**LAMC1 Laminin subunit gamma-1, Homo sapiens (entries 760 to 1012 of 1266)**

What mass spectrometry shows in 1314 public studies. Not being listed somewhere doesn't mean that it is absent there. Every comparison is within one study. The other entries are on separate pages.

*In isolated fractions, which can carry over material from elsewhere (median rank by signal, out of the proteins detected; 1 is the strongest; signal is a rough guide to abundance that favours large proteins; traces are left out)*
- brain, extracellular matrix	rank 63 of 1200 (1 study)
- Kelly cells, culture medium	rank 51 of 690 (1 study)
- RPE-1 cells, cell-derived extracellular matrix	rank 69 of 1200 (1 study)
- mesenchymal stem cells, culture medium	rank 61 of 950 (1 study)
- PC-3 cells, extracellular vesicles	rank 92 of 2100 (2 studies, 55 to 130)
- NB-19 cells, culture medium	rank 55 of 750 (1 study)
- ovary, extracellular matrix-enriched fraction	rank 30 of 220 (1 study)
- fibroblasts, organelles	rank 160 of 6700 (1 study)
- fibroblasts, organelles (Homo sapiens with Murine respirovirus)	rank 170 of 6700 (1 study)
- bone marrow mesenchymal stem cells, culture medium	rank 60 of 870 (1 study)
- pancreatic cancer cell lines, culture medium	rank 110 of 2900 (2 studies, 60 to 160)
- H1650 cells, culture medium	rank 56 of 730 (1 study)
- HEK293T cells, REEP5-positive ER membrane vesicles	rank 130 of 3700 (1 study)
- skin, soluble ECM extract	rank 57 of 700 (1 study)
- fallopian tube, extracellular matrix-enriched fraction	rank 24 of 120 (1 study)
- SK-OV-3 cells, extracellular vesicles	rank 74 of 1200 (1 study)
- carotid atherosclerotic plaque, extracellular vesicles	rank 68 of 980 (2 studies, 55 to 81)
- lung, extracellular vesicles	rank 93 of 1800 (1 study)
- iPSC-derived motor neurons, synaptosomes	rank 130 of 3300 (1 study)
- AC16 cells, extracellular vesicles	rank 100 of 2000 (1 study)
- myotubes, culture medium	rank 120 of 2500 (1 study)
- colorectal cancer organoids, culture medium	rank 150 of 3700 (1 study)
- LoVo cells, extracellular vesicles	rank 110 of 2000 (1 study)
- vascular smooth muscle cells, extracellular matrix	rank 54 of 480 (1 study)
- amniotic fluid, extracellular vesicles	rank 140 of 3400 (2 studies, 100 to 180)
- HBEC3-KT cells, culture medium	rank 53 of 460 (1 study)
- AGS cells, extracellular vesicles (Homo sapiens with Helicobacter pylori)	rank 99 of 1600 (1 study)
- fibroblasts, nucleus	rank 200 of 6600 (1 study)
- cardiac fibroblasts, culture medium	rank 32 of 160 (1 study)
- adipose-derived mesenchymal stem cells, culture medium	rank 42 of 270 (1 study)
- fibroblasts, nucleus (Homo sapiens with Murine respirovirus)	rank 210 of 6600 (1 study)
- cerebral cortex, insoluble fraction	rank 89 of 1200 (1 study)
- IMR-90 cells, culture medium	rank 44 of 270 (1 study)
- MDA-MB-231 cells, extracellular vesicles	rank 110 of 1800 (5 studies, 14 to 360)
- N/TERT keratinocytes, culture medium	rank 74 of 740 (1 study)
- mesenchymal stromal cells, culture medium	rank 34 of 150 (1 study)
- amniotic mesenchymal stem cells, culture medium	rank 88 of 970 (1 study)
- brain microvascular endothelial cells, extracellular vesicles	rank 110 of 1500 (3 studies, 43 to 280)
- LN-308 cells, culture medium	rank 93 of 1100 (1 study)
- U251 cells, culture medium	rank 41 of 200 (1 study)
- pancreatic ductal adenocarcinoma cells, secretome	rank 160 of 3100 (1 study)
- metastatic melanoma tissue, extracellular vesicles	rank 230 of 6000 (1 study)
- HepG2 cells, mitochondria	rank 120 of 1700 (1 study)
- cerebrospinal fluid, extracellular vesicles	rank 110 of 1300 (1 study)
- HPDE H6c7 cells, culture medium	rank 68 of 510 (1 study)
- keratinocytes, integrin adhesion complexes	rank 120 of 1500 (1 study)
- YTS-1 cells, extracellular vesicles	rank 62 of 410 (1 study)
- endothelial cells, extracellular vesicles	rank 100 of 1100 (1 study)
- RKO cells, culture medium	rank 140 of 2200 (1 study)
- breast adipose tissue, extracellular vesicles	rank 150 of 2300 (1 study)
- Caco-2 cells, extracellular vesicles	rank 130 of 1700 (1 study)
- Huh7 cells, cytoplasm	rank 240 of 5700 (1 study)
- keratinocytes, culture medium	rank 120 of 1400 (2 studies, 72 to 170)
- 3D bone model, culture medium	rank 160 of 2300 (1 study)
- H1703 cells, culture medium	rank 110 of 1100 (1 study)
- LN-18 cells, culture medium	rank 75 of 510 (1 study)
- dermis, salt-extractable matrix	rank 86 of 640 (1 study)
- H3255 cells, culture medium	rank 99 of 840 (1 study)
- U2OS cells, mitochondria	rank 160 of 2100 (1 study)
- SW480 cells, culture medium	rank 210 of 3700 (2 studies, 180 to 240)
- COLO 205 cells, culture medium	rank 160 of 2200 (1 study)
- iPSC-derived astrocytes, extracellular vesicles	rank 210 of 3600 (1 study)
- MIA PaCa-2 cells, culture medium	rank 180 of 2500 (3 studies, 73 to 240)
- endometrial tumor, extracellular vesicles	rank 110 of 900 (1 study)
- NALM-6 cells, SMA-resistant membranes	rank 89 of 580 (1 study)
- iPSC-derived astrocytes, extracellular vesicles (Homo sapiens with JC polyomavirus)	rank 220 of 3600 (1 study)
- T98G cells, culture medium	rank 84 of 450 (1 study)
- engineered vascular tissue, ECM-enriched extract (guanidine)	rank 350 of 7800 (1 study)
- HT-29 cells, culture medium	rank 190 of 2200 (1 study)
- HCT116 cells, culture medium	rank 200 of 2400 (2 studies, 160 to 230)
- amniotic epithelial cells, culture medium	rank 120 of 890 (1 study)
- DiFi cells, extracellular nanoparticles	rank 150 of 1300 (1 study)
- H522 cells, culture medium	rank 140 of 1300 (1 study)
- LoVo cells, culture medium	rank 190 of 2100 (1 study)
- K562 cells, extracellular vesicles	rank 140 of 1200 (1 study)
- lung microvascular endothelial cells, culture medium	rank 74 of 300 (1 study)
- aortic valve, core matrisome extract	rank 120 of 740 (1 study)
- LAPC-4 cells, extracellular vesicles	rank 330 of 5600 (1 study)
- prefrontal cortex, small extracellular vesicles	rank 99 of 510 (1 study)
- cancer-associated myofibroblasts, culture medium	rank 140 of 1000 (1 study)
- MCF10A cells, extracellular vesicles	rank 140 of 1000 (1 study)
- Man-13 embryonic stem cells, culture medium	rank 210 of 2300 (1 study)
- HFFF-TERT fibroblasts, cell surface	rank 160 of 1200 (1 study)
- HCC4011 cells, culture medium	rank 140 of 850 (1 study)
- ascites, extracellular vesicles	rank 190 of 1600 (2 studies, 94 to 280)
- fibroblasts, mitochondria	rank 220 of 2300 (1 study)
- glomerulus, cellular fraction	rank 220 of 2300 (1 study)
- vascular smooth muscle cells, extracellular vesicles	rank 230 of 2300 (2 studies, 16 to 440)
- COLO 205 cells, extracellular vesicles	rank 220 of 2100 (1 study)
- endothelial cell-pericyte junctions, cell-cell junctions	rank 120 of 630 (1 study)
- BxPC-3 cells, culture medium	rank 250 of 2600 (1 study)
- breast, extracellular matrix	rank 120 of 540 (1 study)
- HCC4006 cells, culture medium	rank 150 of 850 (1 study)
- T24 cells, extracellular matrix	rank 160 of 880 (1 study)
- iPSC-derived cardiac fibroblast matrix, decellularized extracellular matrix	rank 410 of 5700 (1 study)
- IGR37 cells, insoluble secretome fraction	rank 110 of 420 (1 study)
- HUVEC, extracellular matrix deposit	rank 220 of 1700 (1 study)
- iPSC-derived cardiomyocytes, culture medium	rank 210 of 1500 (1 study)
- LS1034 cells, culture medium	rank 420 of 5700 (1 study)
- H1975 cells, culture medium	rank 170 of 920 (2 studies, 65 to 270)
- HPDE6-C7 cells, cell-derived extracellular matrix	rank 130 of 570 (1 study)
- amniotic fluid, depleted of abundant proteins (Homo sapiens with Human cytomegalovirus)	rank 170 of 960 (1 study)
- aorta, whole extract	rank 200 of 1200 (1 study)
- palmar fascia, decellularized extracellular matrix	rank 120 of 430 (1 study)
- skin fibroblasts, extracellular vesicles	rank 140 of 520 (1 study)
- kidney organoids, extracellular matrix	rank 370 of 3500 (1 study)
- SW480 cells, extracellular vesicles	rank 280 of 2000 (1 study)
- glioma cells, extracellular vesicles	rank 210 of 980 (1 study)
- blood serum, depleted of abundant proteins	rank 220 of 1100 (2 studies, 180 to 270)
- cingulate gyrus, sarkosyl-insoluble fraction	rank 220 of 1100 (1 study)
- adipocytes, mitochondria	rank 310 of 2000 (1 study)
- HCT116 cells, extracellular vesicles	rank 300 of 1800 (1 study)
- HEK293 cells, culture medium	rank 350 of 2500 (1 study)
- HEK293T cells, microsomes	rank 560 of 6400 (1 study)
- brain, sarkosyl-insoluble fraction	rank 360 of 2500 (1 study)
- kidney organoids, cellular fraction	rank 490 of 4100 (1 study)
- aorta, anion exchange late peak	rank 310 of 1700 (1 study)
- NCI-H2081 cells, culture medium	rank 300 of 1400 (1 study)
- cerebrospinal fluid, bead-enriched fraction	rank 310 of 1500 (1 study)
- nasal epithelial cells, mucus	rank 520 of 4000 (1 study)
- trophectoderm stem cells, cell surface	rank 260 of 1000 (1 study)
- cerebral organoids, extracellular vesicles	rank 300 of 1300 (1 study)
- RPE1 cells, DNA-protein cross-links	rank 390 of 2200 (1 study)
- engineered vascular tissue, soluble extract	rank 750 of 8100 (1 study)
- bronchial epithelial cells, mucus	rank 530 of 4000 (1 study)
- appendix, lysosome-enriched fraction	rank 390 of 2100 (1 study)
- SH-SY5Y cells, cell surface	rank 410 of 2300 (1 study)
- NCI-H358 tumoroids, extracellular matrix extract	rank 440 of 2500 (1 study)
- HepG2 cells, culture medium	rank 300 of 1100 (1 study)
- HCC4018 cells, culture medium	rank 340 of 1500 (1 study)
- naive pluripotent stem cells, chromatin	rank 670 of 5600 (1 study)
- lung, soluble fraction	rank 430 of 2300 (1 study)
- blood plasma, depleted of abundant proteins	rank 440 of 2200 (3 studies, 320 to 650)
- HEK293 cells, mitochondria	rank 680 of 5200 (4 studies, 360 to 1600)
- blood plasma, extracellular vesicles	rank 370 of 1400 (2 studies, 250 to 480)
- platelets, secretome	rank 440 of 1900 (1 study)
- glioblastoma cells, mitochondria-associated membranes	rank 880 of 7500 (1 study)
- OMM2.5 cells, extracellular vesicles	rank 420 of 1600 (1 study)
- angular gyrus, sarkosyl-insoluble fraction	rank 980 of 7500 (1 study)
- kidney tubulointerstitium, cellular fraction	rank 510 of 2000 (1 study)
- A549 cells, early endosomes (Homo sapiens with Influenza A virus)	rank 980 of 7400 (1 study)
- HF-TERT fibroblasts, cell surface (Homo sapiens with human cytomegalovirus)	rank 490 of 1700 (1 study)
- DOK cells, migrasomes	rank 590 of 2300 (1 study)
- MIHA cells, extracellular vesicles	rank 520 of 1800 (1 study)
- pancreatic cancer cell lines, cell surface	rank 740 of 3600 (1 study)
- plasma cells, cell surface	rank 740 of 3500 (1 study)
- trophectoderm stem cells, extracellular vesicles	rank 610 of 2300 (1 study)
- T128 cells, cell surface	rank 680 of 2800 (1 study)
- HT-29 cells, extracellular vesicles	rank 630 of 2300 (1 study)
- trophectoderm stem cells, nanovesicles	rank 610 of 2100 (1 study)
- IMR-90 cells, soluble fraction	rank 1200 of 7100 (1 study)
- fibroblasts, cytosol (Homo sapiens with Murine respirovirus)	rank 1200 of 5900 (1 study)
- virions (Zaire ebolavirus with Homo sapiens)	rank 890 of 3300 (1 study)
- N/TERT keratinocytes, cell surface	rank 820 of 2800 (1 study)
- white matter, extracellular vesicles	rank 930 of 3500 (1 study)
- fibroblasts, cytosol	rank 1300 of 6100 (1 study)
- foreskin fibroblasts, cytoplasm	rank 1300 of 5900 (1 study)
- HEK293 cells, soluble fraction	rank 1100 of 4300 (1 study)
- A549 cells, late endosomes (Homo sapiens with Influenza A virus)	rank 1500 of 7200 (1 study)
- retina, lysis buffer extract	rank 1200 of 4400 (1 study)
- Huh7 cells, nucleus	rank 1300 of 4200 (1 study)

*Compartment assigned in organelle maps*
- endoplasmic reticulum (UniProt gives secreted and extracellular space)	MRC-5 cells, fibroblasts, HFFF2 cells, U2OS cells, liver, HEK293 cells, THP-1 cells, iNeurons, CFBE41o- cells, A549 cells

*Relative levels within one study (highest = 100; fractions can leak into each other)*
- autonomic ganglia cancer cell lines 100, endometrium cancer cell lines 91, central nervous system cancer cell lines 66, soft tissue cancer cell lines 52, down to haematopoietic and lymphoid cancer cell lines 8
- PC-3 cells 100, ABC-1 cells 14, RERF-LC-KJ cells 8
- BT-549 cells 100, HCC1569 cells 49, HCC1937 cells 22, HCC70 cells 20, down to SK-BR-3 cells 11
- CAL-51 cells 100, MDA-MB-157 cells 95, BT-20 cells 56, SUM149PT cells 51, down to HCC1419 cells 22
- BT-549 cells 100, HCC1937 cells 39, MDA-MB-231 cells 34, HCC2157 cells 31, down to MDA-MB-453 cells 17
- cortical neurons 100, induced pluripotent stem cells 9, neural progenitor cells 8
- hepatic stellate cells 100, liver sinusoidal endothelial cells 56, Kupffer cells 4, hepatocytes 2
- induced pluripotent stem cells 100, foreskin fibroblasts 98, embryoid bodies 50
- induced pluripotent stem cells 100, RKO cells 16, HT-29 cells 15
- Caki-1 cells 100, Caki-2 cells 64, ACHN cells 57, ECRF24 cells 22, down to A-498 cells 21
- MM6 cells 100, Mono-Mac-6 cells 55, THP-1 cells 45, SKM-1 cells 42, down to MV4-11 cells 7
- RPMI-7951 cells 100, SK-MEL-3 cells 71, A375 cells 25, SH-4 cells 22, down to SK-MEL-1 cells 13
- 697 cells 100, Kasumi-2 cells 80, RCH-ACV cells 77, SEM cells 76, down to HPB-ALL cells 15
- KYSE-270 cells 100, SU.86.86 cells 51, TT cells 21, COR-L24 cells 19
- iPSC-derived endothelial cells 100, induced pluripotent stem cells 32, HUVEC 28
- SK-N-AS cells 100, CAL-33 cells 61, HEK293T cells 39, Jurkat cells 12
- skull 100, vertebra 57, pelvis 36
- white adipose tissue 100, adipocytes 51, stromal vascular fraction 9
- RPE1 cells 100, U2OS cells 54, HCT116 cells 28, HEK293T cells 25
- HuH-6 cells 100, Hep3B cells 45, HLF cells 39, HLE cells 38, down to HuH-1 cells 8
- LPS141 cells 100, BLM cells 36, NCI-H2030 cells 35, A431 cells 32, down to MCF7 cells 5
- cancer-associated fibroblasts culture medium 100, lung cancer cell lines culture medium 67, colorectal cancer cell lines culture medium 34, pancreatic cancer cell lines culture medium 27
- SW1990 cells 100, Panc 10.05 cells 78, PANC-1 cells 61, HPAC cells 57, down to MIA PaCa-2 cells 9
- HepG2 cells 100, GAMG cells 78, A549 cells 35, U2OS cells 28, down to K562 cells 1
- Huh-6 cells 100, PH5CM-LTb1 cells 48, Hep3B cells 45, PH5CH-LTm cells 40, down to HuH-1 cells 8
- GIN8 cells 100, astrocytes 41, GIN28 cells 16, GIN31 cells 15
- GIN8 cells membranes 100, astrocytes membranes 49, GIN28 cells membranes 26, GIN31 cells membranes 25
- pancreatic stellate cells 100, PANC-1 and stellate cell co-culture 35, PANC-1 cells 16
- pancreatic stellate cells 100, PANC-1 cells 34, PANC-1 and stellate cell co-culture 34
- IGROV1 cells 100, KURAMOCHI cells 87, JHOC-5 cells 41, SK-OV-3 cells 30, down to CaOV3 cells 6
- gastric tumor stroma 100, gastric tumor tissue immune cells 18, gastric tumor tissue 8
- fractions of DiFi cells: heavy extracellular vesicles 100, non-vesicular fraction 99
- BT-549 cells 100, MDA-MB-231 cells 11, MCF10A cells 7
- fractions of HEK293T cells: REEP5-positive ER membrane vesicles 100, microsomes 19, whole 8
- fractions of HEK293T cells: SEC61b-positive ER membrane vesicles 100, microsomes 20, whole 7
- fractions of aorta: whole extract 100, anion exchange late peak 27, anion exchange early peak 17
- fractions of MDA-MB-231 cells: large extracellular vesicles 100, small extracellular vesicles 93, motile vesicles 37, blebbisomes 13

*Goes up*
- doxycycline-induced EWSR1-FLI1 knockdown vs untreated — human A673 Ewing sarcoma cells with doxycycline-inducible EWSR1-FLI1 shRNA — 1.7x (n=3)
- triciribine (6 h) vs DMSO (6 h) — human ALL-SIL T-cell acute lymphoblastic leukemia cells — 1.6x (n=4)
- osteogenic induction for 14 days vs growth medium (day 0), mock control cells — human ASC/TERT1 adipose-derived mesenchymal stem cells carrying an empty vector — 7.5x (n=3)
- osteogenic induction for 14 days vs growth medium (day 0), control shRNA cells — human ASC/TERT1 adipose-derived mesenchymal stem cells carrying a control shRNA vector — 2.8x (n=3)
- EBV infection (2 days) vs uninfected — primary B cells isolated from human peripheral blood and cultured — 2.6x (n=3)
- EBV infection (4 days) vs uninfected — primary B cells isolated from human peripheral blood and cultured — 1.7x (n=3)
- EBV infection (7 days) vs uninfected — primary B cells isolated from human peripheral blood and cultured — 2.2x (n=3)
- EBV infection (14 days) vs uninfected — primary B cells isolated from human peripheral blood and cultured — 2.9x (n=3)
- EBV infection (28 days) vs uninfected — primary B cells isolated from human peripheral blood and cultured — 3.1x (n=3)
- active MSC-EV preparations vs platelet lysate EV control — extracellular vesicles from conditioned medium of human bone marrow mesenchymal stromal cells vs extracellular vesicles prepared from unconditioned platelet lysate-supplemented culture medium — 4.7x (n=3)
- BT-549 triple-negative breast cancer cells vs non-tumorigenic MCF-10A cells — human BT-549 breast cancer cells vs human MCF-10A breast epithelial cells — 15x (n=9)
- 3D culture vs 2D culture — human C3A hepatocellular carcinoma cells — 2.7x (n=3)
- ERRα shRNA knockdown vs control shRNA — human Caki-1 clear cell renal carcinoma cells — 1.7x (n=3)
- interferon gamma (600 ng/ml, 48 h) vs DMSO vehicle control — colorectal cancer patient-derived organoid cells expanded in culture — 2.1x (n=3)
- colorectal cancer vs adenoma — colorectal carcinoma tissue vs colorectal adenoma tissue — 1.6x (n=30)
- neurons vs neural progenitor cells — cortical neurons differentiated from human induced pluripotent stem cells vs neural progenitor cells differentiated from human induced pluripotent stem cells — 12x (n=6)
- doxycycline-induced anti-PRSS35 shRNA vs anti-PRSS35 shRNA without doxycycline (DMSO) — extracellular matrix purified from cultured human dermal fibroblasts with inducible shRNA, treated with sorbitol — 2.7x (n=3)
- 3D bioreactor vs 2D plate culture, supermeres — conditioned medium of human DiFi colorectal cancer cells — 2.4x (n=3)
- Barrett's esophagus vs normal esophagus — esophageal biopsies from humans — 7.8x (n=5)
- 5 µM DDI199 (48 h) vs untreated — patient-derived GNS166 glioma stem cells — 2.5x (n=3)
- 5 µM FRB44 vs untreated — patient-derived GNS166 glioma stem cells cultured as adherent neural stem cell cultures — 2.1x (n=4)
- 5 µM FRB56 vs untreated — patient-derived GNS166 glioma stem cells cultured as adherent neural stem cell cultures — 1.8x (n=4)
- L444P GCase overexpression vs empty vector — human Flp-In T-REx HEK293 cells inducibly expressing V5-FLAG-tagged GCase or empty vector — 1.3x (n=2)
- chronic heat stress 39 °C for 4 days vs 37 °C, wild type — human HEK293T cells — 1.7x (n=3)
- cPDS vs untreated — human HEK293T cells — 1.6x (n=5)
- MG132 vs DMSO in complete medium — human HEK293T cells — 3.1x (n=4)
- MG132 vs DMSO in cysteine-free medium — human HEK293T cells — 2.1x (n=4)
- miR-940 overexpression vs control pre-miR transfection — human HT-1080 fibrosarcoma cells — 1.9x (n=4)
- replicative senescent vs proliferative — NP-40-insoluble fraction of human IMR90 lung fibroblasts — 2x (n=4)
- replicative senescent vs proliferative, both ATP-supplemented — NP-40-insoluble fraction of human IMR90 lung fibroblasts — 1.9x (n=4)
- induced hepatocytes vs iPSCs, both control — induced hepatocytes differentiated from human iPSCs in culture vs human induced pluripotent stem cells — 2.4x (n=5)
- day 1 vs day 0 of neuronal differentiation — H9 human embryonic stem cells differentiating into induced neurons by NGN2 induction — 7.9x (n=2)
- day 2 vs day 0 of neuronal differentiation — H9 human embryonic stem cells differentiating into induced neurons by NGN2 induction — 2.2x (n=2)
- day 4 vs day 0 of neuronal differentiation — H9 human embryonic stem cells differentiating into induced neurons by NGN2 induction — 1.6x (n=2)
- day 6 vs day 0 of neuronal differentiation — H9 human embryonic stem cells differentiating into induced neurons by NGN2 induction — 1.5x (n=2); this study has 8 more such comparisons
- aneurysm tissue without thrombus vs control aorta — infrarenal abdominal aorta tissue from human adults — 1.5x (n=5)
- day 60 vs day 5 of maturation, wild type — human iPSC-derived cardiomyocytes — 13x (n=3)
- day 60 vs day 5 of maturation, cTnC D65A mutant — human iPSC-derived cardiomyocytes — 1.6x (n=3)
- iPSC-derived endothelial cells (day 21) vs undifferentiated iPSCs — human iPSC-derived endothelial cells vs human induced pluripotent stem cells — 3.3x (n=3)
- day 17 of differentiation vs day 0 — human induced pluripotent stem cells differentiated into keratinocytes in culture — 1.9x (n=5)
- day 3 of neuronal differentiation vs undifferentiated iPSCs — human KOLF2.1J iPSCs differentiated into neurons in culture — 1.6x (n=5)
- day 9 of differentiation vs day 0 iPSCs — human Ff-I01 iPSCs differentiated into hepatocyte-like cells in 2D culture — 1.7x (n=3)
- day 11 of differentiation vs day 0 iPSCs — human Ff-I01 iPSCs differentiated into hepatocyte-like cells in 2D culture — 4.6x (n=3)
- day 13 of differentiation vs day 0 iPSCs — human Ff-I01 iPSCs differentiated into hepatocyte-like cells in 2D culture — 5.1x (n=3)
- day 17 of differentiation vs day 0 iPSCs — human Ff-I01 iPSCs differentiated into hepatocyte-like cells in 2D culture — 3x (n=2)
- day 21 of differentiation vs day 0 iPSCs — human Ff-I01 iPSCs differentiated into hepatocyte-like cells in 2D culture — 4.4x (n=3)
- basal-out suspension culture vs Matrigel culture, both in differentiation medium for 6 days — human jejunal enteroids derived from adult stem cells — 2x (n=4)
- pitavastatin (24 h) vs DMSO, in BRAF-inhibitor resistant cells — human K029A melanoma cells — 1.4x (n=3)
- chronic BRAF-inhibitor resistant vs parental, both DMSO-treated — human K029A melanoma cells — 3.6x (n=3)
- imatinib-resistant ImR vs parental K562, both drug-free — human K562 chronic myeloid leukemia cells and their imatinib-resistant derivative ImR — 1.5x (n=4)
- polyomavirus BK nephropathy vs stable graft function control — formalin-fixed paraffin-embedded kidney transplant biopsies from patients — quantified only in BK nephropathy (n=5, technical repeats)
- TGF-β1 (72 h) vs untreated — culture medium of human kidney PDGFRβ+ mesenchymal cells — 1.5x (n=3)
- hepatocellular carcinoma tumor vs adjacent non-tumor tissue — liver tissue from patients with hepatocellular carcinoma — 9.3x (n=124)
- hepatocellular carcinoma tumor vs matched adjacent non-tumor tissue — liver tissue of hepatocellular carcinoma patients — 3.6x (n=8)